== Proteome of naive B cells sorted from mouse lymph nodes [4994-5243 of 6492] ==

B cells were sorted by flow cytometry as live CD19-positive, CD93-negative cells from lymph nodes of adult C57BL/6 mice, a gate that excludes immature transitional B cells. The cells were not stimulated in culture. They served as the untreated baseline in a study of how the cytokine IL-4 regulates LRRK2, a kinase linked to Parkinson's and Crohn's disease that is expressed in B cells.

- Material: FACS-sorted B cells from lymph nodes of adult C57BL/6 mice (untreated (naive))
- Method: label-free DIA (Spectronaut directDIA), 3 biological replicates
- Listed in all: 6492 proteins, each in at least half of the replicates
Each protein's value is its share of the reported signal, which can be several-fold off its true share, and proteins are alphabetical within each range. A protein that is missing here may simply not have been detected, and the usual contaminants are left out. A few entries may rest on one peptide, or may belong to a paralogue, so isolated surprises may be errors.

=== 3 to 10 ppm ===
Protein AAR2 homolog (Aar2); Mitochondrial potassium channel ATP-binding subunit (Abcb8); ATP-binding cassette sub-family G member 1 (Abcg1); Probable inactive tRNA-specific adenosine deaminase-like protein 3 (Adat3); Alpha-aminoadipic semialdehyde dehydrogenase (Aldh7a1); Dolichyl pyrophosphate Glc1Man9GlcNAc2 alpha-1,3-glucosyltransferase (Alg8); Ankyrin repeat and IBR domain-containing protein 1 (Ankib1); Ankyrin repeat and MYND domain-containing protein 2 (Ankmy2); Ankyrin repeat domain-containing protein 11 (Ankrd11); Serine/threonine-protein phosphatase 6 regulatory ankyrin repeat subunit A (Ankrd28).
AP-4 complex subunit epsilon-1 (Ap4e1); Apolipoprotein B-100 (Apob); ADP-ribosylation factor-like protein 6-interacting protein 1 (Arl6ip1); Aryl hydrocarbon receptor nuclear translocator (Arnt); Activating signal cointegrator 1 complex subunit 1 (Ascc1); Autophagy-related protein 16-1 (Atg16l1); Beta-1,4-galactosyltransferase 1 (B4galt1); HMG box transcription factor BBX (Bbx); Protein bicaudal D homolog 2 (Bicd2); Baculoviral IAP repeat-containing protein 3 (Birc3).
Caspase activity and apoptosis inhibitor 1 (Caap1); B9Calcineurin binding protein 1 (Cabin1); CDK2-associated and cullin domain-containing protein 1 (Cacul1); Calcium/calmodulin-dependent protein kinase kinase 2 (Camkk2); Caspase-7 (Casp7); Caspase-9 (Casp9); Coiled-coil domain-containing protein 43 (Ccdc43); Coiled-coil domain-containing protein 97 (Ccdc97); Cyclin-C (Ccnc); Cyclin-L1 (Ccnl1).
Cell division cycle protein 27 homolog (Cdc27); Cyclin-dependent kinase 19 (Cdk19); Cyclin-dependent kinase 2-associated protein 1 (Cdk2ap1); Cyclin-dependent kinase 4 (Cdk4); Ceramide kinase (Cerk); Charged multivesicular body protein 7 (Chmp7); Death domain-containing protein CRADD (Cradd); Protein cereblon (Crbn); Cytokine receptor-like factor 2 (Crlf2); Quinone oxidoreductase (Cryz).
Dephospho-CoA kinase domain-containing protein (Dcakd); Dynactin subunit 6 (Dctn6); Derlin-2 (Derl2); Divergent protein kinase domain 1A (Dipk1a); DnaJ homolog subfamily C member 21 (Dnajc21); DNA (cytosine-5)-methyltransferase 3A (Dnmt3a); Diphthine methyl ester synthase (Dph5); Dymeclin (Dym); EEF1A lysine methyltransferase 1 (Eef1akmt1); Peroxisomal bifunctional enzyme (Ehhadh).
Endoplasmic reticulum lectin 1 (Erlec1); 40-kDa huntingtin-associated protein (F8a1); A2A6Family with sequence similarity 104, member A (Fam104a); Protein FAM118B (Fam118b); Protein FAM151B (Fam151b); Protein FAM3A (Fam3a); F-box only protein 28 (Fbxo28); F-box only protein 6 (Fbxo6); Protein farnesyltransferase subunit beta (Fntb); Forkhead box protein N3 (Foxn3).
Tissue alpha-L-fucosidase (Fuca1); Ganglioside-induced differentiation-associated protein 2 (Gdap2); PDZ domain-containing protein GIPC1 (Gipc1); Glycerophosphocholine phosphodiesterase GPCPD1 (Gpcpd1); GPN-loop GTPase 3 (Gpn3); Lysosomal cholesterol signaling protein (Gpr155); Transcription initiation factor IIA subunit 1 (Gtf2a1); H-2 class I histocompatibility antigen, Q8 alpha chain (H2-Q8); Histone deacetylase 8 (Hdac8); Hydroxymethylglutaryl-CoA synthase, cytoplasmic (Hmgcs1).
DNA-binding protein SMUBP-2 (Ighmbp2); A0A075B5Immunoglobulin heavy variable 1-69 (Ighv1-69); Ig lambda-2 chain C region (Iglc2); Bifunctional peptidase and (3S)-lysyl hydroxylase Jmjd7 (Jmjd7); Kelch repeat and BTB domain-containing protein 4 (Kbtbd4); A0A1Y7Kinase D-interacting substrate 220 (Kidins220); Kinesin-like protein KIFC1 (Kifc1); Kelch domain-containing protein 4 (Klhdc4); Lymphotoxin-beta (Ltb); Protein LTV1 homolog (Ltv1).
Lumican (Lum); Endoplasmic reticulum mannosyl-oligosaccharide 1,2-alpha-mannosidase (Man1b1); Dual specificity mitogen-activated protein kinase kinase 5 (Map2k5); Mitogen-activated protein kinase kinase kinase 4 (Map3k4); MAP/microtubule affinity-regulating kinase 3 (Mark3); MBT domain-containing protein 1 (Mbtd1); Mediator of RNA polymerase II transcription subunit 6 (Med6); Alpha-1,6-mannosyl-glycoprotein 2-beta-N-acetylglucosaminyltransferase (Mgat2); MICAL-like protein 1 (Micall1); Mitochondrial intermediate peptidase (Mipep).
Corrinoid adenosyltransferase MMAB (Mmab); Large ribosomal subunit protein bL20m (Mrpl20); Large ribosomal subunit protein mL48 (Mrpl48); Large ribosomal subunit protein mL66 (Mrps18a); Small ribosomal subunit protein uS3m (Mrps24); NADH-ubiquinone oxidoreductase chain 2 (mt-Nd2); Multivesicular body subunit 12A (Mvb12a); Myosin-14 (Myh14); Myoferlin (Myof); N-acetylglucosamine-1-phosphodiester alpha-N-acetylglucosaminidase (Nagpa).
Condensin complex subunit 1 (Ncapd2); Protein NDRG1 (Ndrg1); E3 ubiquitin-protein ligase NEDD4 (Nedd4); NF-kappa-B-repressing factor (Nkrf); Mitochondrial coenzyme A diphosphatase NUDT8 (Nudt8); Nucleoredoxin (Nxn); Origin recognition complex subunit 2 (Orc2); ORM1-like protein 3 (Ormdl3); Mitochondrial inner membrane protein OXA1L (Oxa1l); Ig kappa chain V-IV region S107B (P01680).
Peroxisomal N(1)-acetyl-spermine/spermidine oxidase (Paox); Pre-B-cell leukemia transcription factor 2 (Pbx2); Choline-phosphate cytidylyltransferase A (Pcyt1a); Peroxisomal membrane protein PEX16 (Pex16); Phagosome assembly factor 1 (Phaf1); PHD finger protein 20-like protein 1 (Phf20l1); E9Q6Progesterone immunomodulatory binding factor 1 (Pibf1); Phosphatidylinositol 4-phosphate 5-kinase type-1 alpha (Pip5k1a); Homeobox protein PKNOX1 (Pknox1); Patatin-like phospholipase domain-containing protein 2 (Pnpla2).
DNA-directed RNA polymerases I, II, and III subunit RPABC5 (Polr2l); Serine/threonine-protein phosphatase 2A 55 kDa regulatory subunit B delta isoform (Ppp2r2d); Serine/threonine-protein phosphatase 2A regulatory subunit B'' subunit gamma (Ppp2r3c); Serine/threonine-protein phosphatase 6 regulatory subunit 2 (Ppp6r2); cAMP-dependent protein kinase type II-alpha regulatory subunit (Prkar2a); Protein kinase C iota type (Prkci); Pentatricopeptide repeat-containing protein 1, mitochondrial (Ptcd1); Tyrosine-protein phosphatase non-receptor type 9 (Ptpn9); Receptor-type tyrosine-protein phosphatase epsilon (Ptpre); Protein C19orf12 homolog (Q8WUR0).
UPF0690 protein C1orf52 homolog (Q9CWU4); Ras-related protein Rab-39A (Rab39a); Rabenosyn-5 (Rbsn); CAAX prenyl protease 2 (Rce1); RAD50-interacting protein 1 (Rint1); E3 ubiquitin-protein ligase RMND5A (Rmnd5a); Probable ribosome biogenesis protein RLP24 (Rsl24d1); Rotatin (Rttn); RUS family member 1 (Rusf1); Splicing factor, arginine/serine-rich 19 (Scaf1).
Lysosome membrane protein 2 (Scarb2); Selenocysteine insertion sequence-binding protein 2 (Secisbp2); Secretion-regulating guanine nucleotide exchange factor (Sergef); Sestrin-3 (Sesn3); Splicing factor 3B subunit 5 (Sf3b5); Serine/threonine-protein kinase Sgk3 (Sgk3); Sigma non-opioid intracellular receptor 1 (Sigmar1); Serine/threonine-protein kinase SIK3 (Sik3); SLAM family member 7 (Slamf7); Mitochondrial ornithine transporter 1 (Slc25a15).
Solute carrier family 25 member 45 (Slc25a45); Proton-coupled zinc antiporter SLC30A5 (Slc30a5); Adenosine 3'-phospho 5'-phosphosulfate transporter 1 (Slc35b2); Solute carrier family 66 member 3 (Slc66a3); Protein SREK1IP1 (Srek1ip1); Microtubule nucleation factor SSNA1 (Ssna1); Suppressor of tumorigenicity 14 protein homolog (St14); Beta-galactoside alpha-2,6-sialyltransferase 1 (St6gal1); AMSH-like protease (Stambpl1); STARD3 N-terminal-like protein (Stard3nl).
Nesprin-2 (Syne2); KICSTOR complex protein SZT2 (Szt2); TBC1 domain family member 14 (Tbc1d14); Transcription factor E2-alpha (Tcf3); Mitochondrial import inner membrane translocase subunit Tim22 (Timm22); Transmembrane 9 superfamily member 1 (Tm9sf1); Transmembrane channel-like protein 6 (Tmc6); Complex I assembly factor TMEM126B, mitochondrial (Tmem126b); Mechanosensitive cation channel TMEM63A (Tmem63a); Tumor necrosis factor receptor superfamily member 13C (Tnfrsf13c).
E3 ubiquitin ligase TRAF3IP2 (Traf3ip2); Trafficking protein particle complex subunit 14 (Trappc14); Trafficking protein particle complex subunit 2 (Trappc2); tRNA-splicing endonuclease subunit Sen54 (Tsen54); Tetraspanin-14 (Tspan14); TELO2-interacting protein 1 homolog (Tti1); Thioredoxin reductase 3 (Txnrd3); NEDD8-conjugating enzyme UBE2F (Ube2f); Vacuolar ATPase assembly protein VMA12 (Vma12); Vacuolar protein sorting-associated protein 37A (Vps37a).
Vesicle transport through interaction with t-SNAREs homolog 1A (Vti1a); WD repeat domain-containing protein 83 (Wdr83); Zinc finger and BTB domain-containing protein 1 (Zbtb1); Zinc finger CCHC domain-containing protein 10 (Zcchc10); B2Zinc finger, C3H1-type containing (Zfc3h1); Zinc finger protein 41 (Zfp41); Zinc finger FYVE domain-containing protein 1 (Zfyve1); Zinc finger protein 524 (Znf524); E3 ubiquitin-protein ligase ZNF598 (Znf598); Zinc finger protein 608 (Znf608).
Zinc finger protein 639 (Znf639); Zinc finger SWIM domain-containing protein 8 (Zswim8); Protein zyg-11 homolog B (Zyg11b).

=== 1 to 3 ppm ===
Activator of 90 kDa heat shock protein ATPase homolog 2 (Ahsa2); Ankyrin repeat domain-containing protein 10 (Ankrd10); AP-4 complex subunit mu-1 (Ap4m1); ADP-ribosylation factor-like protein 2-binding protein (Arl2bp); Probable phospholipid-transporting ATPase IIB (Atp9b); Polycomb complex protein BMI-1 (Bmi1); Centrosomal protein of 78 kDa (Cep78); Protein Churchill (Churc1); Coilin (Coil); Heme A synthase COX15 (Cox15); CTD nuclear envelope phosphatase 1 (Ctdnep1); Dehydrogenase/reductase SDR family member 11 (Dhrs11); Probable E3 ubiquitin-protein ligase DTX2 (Dtx2); Etoposide-induced protein 2.4 (Ei24); F-box/SPRY domain-containing protein 1 (Fbxo45); G-rich sequence factor 1 (Grsf1); Transcription initiation factor IIA subunit 2 (Gtf2a2); Q3V1Hdc homolog, cell cycle regulator (Heca); Hypermethylated in cancer 2 protein (Hic2); Protein HTATIP2 (Htatip2); Protein-S-isoprenylcysteine O-methyltransferase (Icmt); Kelch-like protein 36 (Klhl36).
Inactive histone-lysine N-methyltransferase 2E (Kmt2e); Protein lin-54 homolog (Lin54); Lon protease homolog 2, peroxisomal (Lonp2); Methyl-CpG-binding domain protein 4 (Mbd4); Mediator of RNA polymerase II transcription subunit 18 (Med18); Large ribosomal subunit protein bL32m (Mrpl32); Large ribosomal subunit protein mL54 (Mrpl54); Small ribosomal subunit protein uS10m (Mrps10); NAD kinase (Nadk); Neurobeachin-like protein 2 (Nbeal2); E9Q8Nuclear transcription factor, X-box binding-like 1 (Nfxl1); NF-kappa-B inhibitor-interacting Ras-like protein 2 (Nkiras2); Poly(rC)-binding protein 3 (Pcbp3); Pyridoxal phosphate phosphatase PHOSPHO2 (Phospho2); Protein kinase C epsilon type (Prkce); Q32ribose-phosphate diphosphokinase (Prps1l1); RCC1 and BTB domain-containing protein 1 (Rcbtb1); Reticulophagy regulator 1 (Retreg1); Reticulophagy regulator 2 (Retreg2); Ral guanine nucleotide dissociation stimulator-like 2 (Rgl2); Serine/threonine-protein kinase RIO2 (Riok2); Ribonuclease H1 (Rnaseh1).
Ras-responsive element-binding protein 1 (Rreb1); High affinity cationic amino acid transporter 1 (Slc7a1); Inactive C-alpha-formylglycine-generating enzyme 2 (Sumf2); Acyl-coenzyme A thioesterase THEM4 (Them4); Transmembrane channel-like protein 8 (Tmc8); Transmembrane protein 120A (Tmem120a); Transmembrane protein 245 (Tmem245); Transmembrane protein 9B (Tmem9b); Cdc42-interacting protein 4 (Trip10); Thioredoxin-interacting protein (Txnip); Zinc finger MYM-type protein 3 (Zmym3); Zinc finger protein 48 (Znf48); Zinc-regulated GTPase metalloprotein activator 1 (Zng1).